Title: Glycine max LOC100815376, Superoxide dismutase [I1LKZ2]

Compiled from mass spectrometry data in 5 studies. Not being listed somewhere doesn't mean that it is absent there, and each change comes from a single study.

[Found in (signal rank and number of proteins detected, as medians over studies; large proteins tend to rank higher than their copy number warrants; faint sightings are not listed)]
* leaf (Glycine max with Tetranychus urticae)	no. 87 of 840 (1 study)
* leaf	no. 180 of 1400 (2 studies, 100 to 260)
* alternative protein food	no. 370 of 4300 (1 study)
* tofu	no. 330 of 1300 (1 study)
* radicle	no. 680 of 3100 (1 study)